Title: Protein content of undifferentiated human HS980 embryonic stem cells [1-254 of 8902]

HS980 is a human embryonic stem cell line. The cells were kept undifferentiated on laminin-521 in a defined, serum-free medium and lysed whole for quantitative proteomics with isobaric tags.

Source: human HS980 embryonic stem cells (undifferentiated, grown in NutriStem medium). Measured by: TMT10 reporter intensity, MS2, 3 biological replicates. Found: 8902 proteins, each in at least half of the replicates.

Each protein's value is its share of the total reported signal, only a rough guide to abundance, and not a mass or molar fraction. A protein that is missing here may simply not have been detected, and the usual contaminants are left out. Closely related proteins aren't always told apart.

1. Filamin-A (FLNA) [0.44%]
2. Actin, cytoplasmic 1 (ACTB) [0.41%]
3. Glyceraldehyde-3-phosphate dehydrogenase (GAPDH) [0.31%]
4. Heat shock protein HSP 90-beta (HSP90AB1) [0.29%]
5. Elongation factor 2 (EEF2) [0.29%]
6. Fatty acid synthase (FASN) [0.27%]
7. Vinculin (VCL) [0.26%]
8. Plectin (PLEC) [0.24%]
9. Neuroblast differentiation-associated protein AHNAK (AHNAK) [0.24%]
10. Myosin-9 (MYH9) [0.24%]
11. DNA-dependent protein kinase catalytic subunit (PRKDC) [0.23%]
12. Tubulin alpha-1A chain (TUBA1A/TUBA3D/TUBA3C) [0.22%]
13. Elongation factor 1-alpha 1 (EEF1A1/EEF1A1P5) [0.21%]
14. Cytoplasmic dynein 1 heavy chain 1 (DYNC1H1) [0.21%]
15. Heat shock cognate 71 kDa protein (HSPA8) [0.21%]
16. Nucleolin (NCL) [0.2%]
17. Spectrin alpha chain, non-erythrocytic 1 (SPTAN1) [0.2%]
18. L-lactate dehydrogenase B chain (LDHB) [0.2%]
19. Pyruvate kinase PKM (PKM) [0.19%]
20. Tubulin beta-4B chain (TUBB4B) [0.19%]
21. Filamin-B (FLNB) [0.19%]
22. Heterogeneous nuclear ribonucleoprotein M (HNRNPM) [0.19%]
23. LINE-1 type transposase domain-containing protein 1 (L1TD1) [0.19%]
24. Proliferation marker protein Ki-67 (MKI67) [0.18%]
25. E3 SUMO-protein ligase RanBP2 (RANBP2) [0.18%]
26. Filamin-C (FLNC) [0.18%]
27. Microtubule actin crosslinking factor 1 (MACF1) [0.18%]
28. 14-3-3 protein epsilon (YWHAE) [0.17%]
29. Keratin, type II cytoskeletal 8 (KRT8) [0.17%]
30. Alpha-enolase (ENO1) [0.17%]
31. Stress-70 protein, mitochondrial (HSPA9) [0.16%]
32. Histone H2B type 1-D (H2BC5/H2BC9/H2BC18) [0.16%]
33. 60 kDa heat shock protein, mitochondrial (HSPD1) [0.16%]
34. Ribosome-binding protein 1 (RRBP1) [0.16%]
35. Phosphoglycerate kinase 1 (PGK1) [0.15%]
36. Spectrin beta chain, non-erythrocytic 1 (SPTBN1) [0.15%]
37. Myosin-10 (MYH10) [0.15%]
38. Vimentin (VIM) [0.15%]
39. Endoplasmin (HSP90B1) [0.14%]
40. Nuclear autoantigenic sperm protein (NASP) [0.14%]
41. Leucine-rich PPR motif-containing protein, mitochondrial (LRPPRC) [0.14%]
42. Eukaryotic initiation factor 4A-I (EIF4A1) [0.14%]
43. Midasin (MDN1) [0.14%]
44. Probable ATP-dependent RNA helicase DDX5 (DDX5) [0.14%]
45. Histone H4 (H4C1) [0.14%]
46. Talin-1 (TLN1) [0.13%]
47. Phosphoglycerate mutase 1 (PGAM1) [0.13%]
48. Poly [ADP-ribose] polymerase 1 (PARP1) [0.13%]
49. A-kinase anchor protein 12 (AKAP12) [0.13%]
50. Heat shock 70 kDa protein 4 (HSPA4) [0.13%]
51. U5 small nuclear ribonucleoprotein 200 kDa helicase (SNRNP200) [0.13%]
52. E3 ubiquitin-protein ligase HUWE1 (HUWE1) [0.13%]
53. Moesin (MSN) [0.13%]
54. Peroxiredoxin-1 (PRDX1) [0.12%]
55. Transketolase (TKT) [0.12%]
56. DNA topoisomerase 2-alpha (TOP2A) [0.12%]
57. E3 ubiquitin-protein ligase UBR4 (UBR4) [0.12%]
58. Transcription intermediary factor 1-beta (TRIM28) [0.12%]
59. Microtubule-associated protein 1B (MAP1B) [0.12%]
60. T-complex protein 1 subunit theta (CCT8) [0.12%]
61. Stress-induced-phosphoprotein 1 (STIP1) [0.12%]
62. Splicing factor, proline- and glutamine-rich (SFPQ) [0.12%]
63. Heterogeneous nuclear ribonucleoprotein U (HNRNPU) [0.12%]
64. Exportin-2 (CSE1L) [0.12%]
65. Nucleophosmin (NPM1) [0.12%]
66. DNA topoisomerase 2-beta (TOP2B) [0.12%]
67. Nestin (NES) [0.12%]
68. Alpha-aminoadipic semialdehyde synthase, mitochondrial (AASS) [0.12%]
69. Endoplasmic reticulum chaperone BiP (HSPA5) [0.12%]
70. Polyadenylate-binding protein 1 (PABPC1) [0.12%]
71. Alanine--tRNA ligase, cytoplasmic (AARS1) [0.12%]
72. Transitional endoplasmic reticulum ATPase (VCP) [0.11%]
73. Eukaryotic translation initiation factor 3 subunit A (EIF3A) [0.11%]
74. Treacle protein (TCOF1) [0.11%]
75. Fructose-bisphosphate aldolase A (ALDOA) [0.11%]
76. Bifunctional glutamate/proline--tRNA ligase (EPRS1) [0.11%]
77. Heat shock protein HSP 90-alpha (HSP90AA1) [0.11%]
78. Heterogeneous nuclear ribonucleoproteins A2/B1 (HNRNPA2B1) [0.11%]
79. Clathrin heavy chain 1 (CLTC) [0.11%]
80. Non-POU domain-containing octamer-binding protein (NONO) [0.11%]
81. Microtubule-associated protein (MAP4) [0.11%]
82. Stalled ribosome sensor GCN1 (GCN1) [0.11%]
83. Peptidyl-prolyl cis-trans isomerase A (PPIA) [0.11%]
84. ATP-citrate synthase (ACLY) [0.11%]
85. ATP-dependent RNA helicase A (DHX9) [0.11%]
86. Acetyl-CoA carboxylase 1 (ACACA) [0.11%]
87. PC4 and SFRS1-interacting protein (PSIP1) [0.11%]
88. Keratin, type I cytoskeletal 18 (KRT18) [0.11%]
89. Lamin-B1 (LMNB1) [0.11%]
90. L-lactate dehydrogenase A chain (LDHA) [0.11%]
91. Large ribosomal subunit protein uL3 (RPL3) [0.1%]
92. Peptidyl-prolyl cis-trans isomerase FKBP4 (FKBP4) [0.1%]
93. Interleukin enhancer-binding factor 3 (ILF3) [0.1%]
94. Alpha-actinin-4 (ACTN4) [0.1%]
95. Sodium/potassium-transporting ATPase subunit alpha-1 (ATP1A1) [0.1%]
96. Large ribosomal subunit protein uL2 (RPL8) [0.1%]
97. Large ribosomal subunit protein uL4 (RPL4) [0.1%]
98. Structural maintenance of chromosomes protein 1A (SMC1A) [0.1%]
99. Nuclear mitotic apparatus protein 1 (NUMA1) [0.1%]
100. Nucleoprotein TPR (TPR) [0.1%]
101. Insulin-like growth factor 2 mRNA-binding protein 1 (IGF2BP1) [0.1%]
102. Cytoskeleton-associated protein 5 (CKAP5) [0.1%]
103. Telomere-associated protein RIF1 (RIF1) [0.099%]
104. T-complex protein 1 subunit epsilon (CCT5) [0.099%]
105. X-ray repair cross-complementing protein 6 (XRCC6) [0.098%]
106. Protein disulfide-isomerase A4 (PDIA4) [0.098%]
107. Isocitrate dehydrogenase [NADP] cytoplasmic (IDH1) [0.097%]
108. C-1-tetrahydrofolate synthase, cytoplasmic (MTHFD1) [0.096%]
109. Protein disulfide-isomerase A3 (PDIA3) [0.096%]
110. Pre-mRNA-processing-splicing factor 8 (PRPF8) [0.095%]
111. DNA mismatch repair protein Msh6 (MSH6) [0.094%]
112. Small ribosomal subunit protein eS1 (RPS3A) [0.093%]
113. ADP/ATP translocase 2 (SLC25A5) [0.093%]
114. Desmoplakin (DSP) [0.093%]
115. Threonine--tRNA ligase 1, cytoplasmic (TARS1) [0.093%]
116. Leucine--tRNA ligase, cytoplasmic (LARS1) [0.092%]
117. Matrin-3 (MATR3) [0.092%]
118. Glypican-4 (GPC4) [0.092%]
119. Nucleolar RNA helicase 2 (DDX21) [0.092%]
120. Eukaryotic translation initiation factor 4 gamma 1 (EIF4G1) [0.091%]
121. DNA (cytosine-5)-methyltransferase 1 (DNMT1) [0.091%]
122. DNA replication licensing factor MCM7 (MCM7) [0.091%]
123. Ras GTPase-activating-like protein IQGAP1 (IQGAP1) [0.09%]
124. Staphylococcal nuclease domain-containing protein 1 (SND1) [0.09%]
125. Lupus La protein (SSB) [0.09%]
126. Double-stranded RNA-specific adenosine deaminase (ADAR) [0.09%]
127. Plastin-3 (PLS3) [0.09%]
128. Adenosylhomocysteinase (AHCY) [0.09%]
129. Protein RRP5 homolog (PDCD11) [0.089%]
130. Protein PRRC2C (PRRC2C) [0.089%]
131. N-alpha-acetyltransferase 15, NatA auxiliary subunit (NAA15) [0.089%]
132. Splicing factor 3B subunit 1 (SF3B1) [0.089%]
133. Chromodomain-helicase-DNA-binding protein 4 (CHD4) [0.088%]
134. Tyrosine--tRNA ligase, cytoplasmic (YARS1) [0.088%]
135. X-ray repair cross-complementing protein 5 (XRCC5) [0.088%]
136. Heterogeneous nuclear ribonucleoprotein L (HNRNPL) [0.087%]
137. Ubiquitin-ribosomal protein eS31 fusion protein (RPS27A) [0.087%]
138. ATP synthase F(1) complex subunit alpha, mitochondrial (ATP5F1A) [0.087%]
139. Heterogeneous nuclear ribonucleoprotein A1 (HNRNPA1/HNRNPA1L2/HNRNPA1L3) [0.086%]
140. T-complex protein 1 subunit beta (CCT2) [0.085%]
141. UTP--glucose-1-phosphate uridylyltransferase (UGP2) [0.085%]
142. Heterogeneous nuclear ribonucleoprotein K (HNRNPK) [0.085%]
143. Heterogeneous nuclear ribonucleoprotein A3 (HNRNPA3) [0.085%]
144. Glucose-6-phosphate isomerase (GPI) [0.084%]
145. Dystonin (DST) [0.083%]
146. T-complex protein 1 subunit eta (CCT7) [0.083%]
147. Ubiquitin carboxyl-terminal hydrolase 9X (USP9X) [0.083%]
148. DNA (cytosine-5)-methyltransferase 3B (DNMT3B) [0.082%]
149. Structural maintenance of chromosomes protein 2 (SMC2) [0.082%]
150. DNA replication licensing factor MCM3 (MCM3) [0.082%]
151. Hexokinase-1 (HK1) [0.081%]
152. Peroxisomal multifunctional enzyme type 2 (HSD17B4) [0.081%]
153. Bifunctional purine biosynthesis protein ATIC (ATIC) [0.08%]
154. SWI/SNF-related matrix-associated actin-dependent regulator of chromatin subfamily A member 5 (SMARCA5) [0.08%]
155. Drebrin (DBN1) [0.08%]
156. T-complex protein 1 subunit delta (CCT4) [0.08%]
157. Vigilin (HDLBP) [0.079%]
158. Nucleoside diphosphate kinase B (NME2/NME2P1) [0.079%]
159. Tropomyosin 1 (TPM1) [0.079%]
160. Far upstream element-binding protein 2 (KHSRP) [0.079%]
161. Kinectin (KTN1) [0.079%]
162. Erythrocyte membrane protein band 4.1 like 2 (EPB41L2) [0.078%]
163. Dolichyl-diphosphooligosaccharide--protein glycosyltransferase subunit 1 (RPN1) [0.078%]
164. Cullin-associated NEDD8-dissociated protein 1 (CAND1) [0.078%]
165. Myb-binding protein 1A (MYBBP1A) [0.078%]
166. Structural maintenance of chromosomes protein 3 (SMC3) [0.078%]
167. Sarcoplasmic/endoplasmic reticulum calcium ATPase 2 (ATP2A2) [0.077%]
168. Dihydropyrimidinase-related protein 2 (DPYSL2) [0.077%]
169. Coatomer subunit alpha (COPA) [0.077%]
170. T-complex protein 1 subunit gamma (CCT3) [0.076%]
171. Dihydropyrimidinase-related protein 3 (DPYSL3) [0.076%]
172. D-3-phosphoglycerate dehydrogenase (PHGDH) [0.076%]
173. General transcription factor II-I (GTF2I) [0.075%]
174. Cofilin-1 (CFL1) [0.075%]
175. Proliferation-associated protein 2G4 (PA2G4) [0.075%]
176. Ezrin (EZR) [0.075%]
177. Eukaryotic translation initiation factor 5B (EIF5B) [0.075%]
178. Hydroxymethylglutaryl-CoA synthase, cytoplasmic (HMGCS1) [0.075%]
179. Polypyrimidine tract-binding protein 1 (PTBP1) [0.075%]
180. General vesicular transport factor p115 (USO1) [0.075%]
181. Catenin alpha-1 (CTNNA1) [0.075%]
182. Splicing factor 3B subunit 3 (SF3B3) [0.075%]
183. Cold shock domain-containing protein E1 (CSDE1) [0.075%]
184. Golgin subfamily B member 1 (GOLGB1) [0.074%]
185. Multifunctional protein CAD (CAD) [0.074%]
186. Heterogeneous nuclear ribonucleoprotein R (HNRNPR) [0.074%]
187. DNA mismatch repair protein Msh2 (MSH2) [0.074%]
188. Ubiquitin-like modifier-activating enzyme 1 (UBA1) [0.074%]
189. Nucleolar and coiled-body phosphoprotein 1 (NOLC1) [0.074%]
190. Protein RCC2 (RCC2) [0.074%]
191. DNA replication licensing factor MCM6 (MCM6) [0.074%]
192. Heterogeneous nuclear ribonucleoprotein Q (SYNCRIP) [0.073%]
193. FACT complex subunit SPT16 (SUPT16H) [0.073%]
194. Importin-5 (IPO5) [0.072%]
195. 26S proteasome non-ATPase regulatory subunit 1 (PSMD1) [0.072%]
196. Small ribosomal subunit protein RACK1 (RACK1) [0.071%]
197. Large ribosomal subunit protein uL18 (RPL5) [0.071%]
198. DNA replication licensing factor MCM2 (MCM2) [0.071%]
199. Small ribosomal subunit protein uS3 (RPS3) [0.071%]
200. Rab GDP dissociation inhibitor beta (GDI2) [0.071%]
201. Poly(rC)-binding protein 1 (PCBP1) [0.07%]
202. Triosephosphate isomerase (TPI1) [0.07%]
203. Histone H1.5 (H1-5) [0.07%]
204. Ubiquitin carboxyl-terminal hydrolase 7 (USP7) [0.07%]
205. Splicing factor 3B subunit 2 (SF3B2) [0.07%]
206. WD repeat-containing protein 1 (WDR1) [0.069%]
207. T-complex protein 1 subunit zeta (CCT6A) [0.069%]
208. T-complex protein 1 subunit alpha (TCP1) [0.069%]
209. Trifunctional purine biosynthetic protein adenosine-3 (GART) [0.069%]
210. DNA damage-binding protein 1 (DDB1) [0.069%]
211. DNA replication licensing factor MCM5 (MCM5) [0.068%]
212. Heterogeneous nuclear ribonucleoprotein C (HNRNPC) [0.068%]
213. Amino acid transporter heavy chain SLC3A2 (SLC3A2) [0.068%]
214. DNA repair protein RAD50 (RAD50) [0.067%]
215. Protein disulfide-isomerase (P4HB) [0.067%]
216. Isoleucine--tRNA ligase, cytoplasmic (IARS1) [0.067%]
217. DNA topoisomerase 1 (TOP1) [0.066%]
218. Hypoxia up-regulated protein 1 (HYOU1) [0.066%]
219. Ubiquitin carboxyl-terminal hydrolase isozyme L1 (UCHL1) [0.066%]
220. Prolow-density lipoprotein receptor-related protein 1 (LRP1) [0.066%]
221. WD repeat and HMG-box DNA-binding protein 1 (WDHD1) [0.066%]
222. Probable ATP-dependent RNA helicase DDX46 (DDX46) [0.066%]
223. Calnexin (CANX) [0.066%]
224. Cation-independent mannose-6-phosphate receptor (IGF2R) [0.065%]
225. Small ribosomal subunit protein uS5 (RPS2) [0.065%]
226. Protein diaphanous homolog 1 (DIAPH1) [0.065%]
227. Keratin, type I cytoskeletal 19 (KRT19) [0.065%]
228. Fascin (FSCN1) [0.065%]
229. Eukaryotic translation initiation factor 4B (EIF4B) [0.065%]
230. Annexin A6 (ANXA6) [0.065%]
231. Calreticulin (CALR) [0.064%]
232. High mobility group protein B1 (HMGB1/HMGB1P1) [0.064%]
233. Fibronectin (FN1) [0.064%]
234. Nuclear migration protein nudC (NUDC) [0.064%]
235. Laminin subunit gamma-1 (LAMC1) [0.064%]
236. ATP synthase F(1) complex subunit beta, mitochondrial (ATP5F1B) [0.064%]
237. SWI/SNF-related matrix-associated actin-dependent regulator of chromatin subfamily A member 4 (SMARCA4) [0.064%]
238. 17S U2 SnRNP complex component HTATSF1 (HTATSF1) [0.064%]
239. Importin subunit beta-1 (KPNB1) [0.064%]
240. SWI/SNF complex subunit SMARCC1 (SMARCC1) [0.063%]
241. ATP-dependent RNA helicase DDX3X (DDX3X) [0.063%]
242. DNA replication licensing factor MCM4 (MCM4) [0.063%]
243. 182 kDa tankyrase-1-binding protein (TNKS1BP1) [0.063%]
244. 26S proteasome non-ATPase regulatory subunit 3 (PSMD3) [0.063%]
245. eIF5-mimic protein 2 (BZW1) [0.063%]
246. Bifunctional phosphoribosylaminoimidazole carboxylase/phosphoribosylaminoimidazole succinocarboxamide synthetase (PAICS) [0.062%]
247. Glutathione S-transferase P (GSTP1) [0.062%]
248. NACHT, LRR and PYD domains-containing protein 2 (NLRP2) [0.062%]
249. Serine/arginine repetitive matrix protein 2 (SRRM2) [0.062%]
250. Large ribosomal subunit protein eL6 (RPL6) [0.062%]
251. Heat shock protein 105 kDa (HSPH1) [0.062%]
252. Exosome RNA helicase MTR4 (MTREX) [0.062%]
253. Prohibitin-2 (PHB2) [0.062%]
254. Laminin subunit alpha-5 (LAMA5) [0.062%]

Besides the common cytoskeletal, chaperone and glycolytic proteins, the pluripotency-associated protein L1TD1, Ki-67 and fatty acid synthase rank high, as expected for proliferating stem cells; keratin 8 is also prominent, in keeping with the epithelial character of human pluripotent stem cells.